## Oryza sativa phosphoglycerate mutase (2,3-diphosphoglycerate-independent) (Os05g0482700) [Q5KQH5]

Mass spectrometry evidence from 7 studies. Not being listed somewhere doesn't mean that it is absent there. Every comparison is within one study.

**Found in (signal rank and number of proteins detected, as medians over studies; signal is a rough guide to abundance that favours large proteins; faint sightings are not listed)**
• cultured cells [rank 26 of 1900 (1 study)]
• leaf [rank 240 of 7700 (4 studies, 71 to 4600)]
• seed [rank 230 of 6000 (1 study)]
• shoot (Oryza sativa with Rhizoctonia solani) [rank 330 of 4300 (1 study)]
• shoot [rank 340 of 4300 (1 study)]
• seedling [rank 1100 of 4200 (1 study)]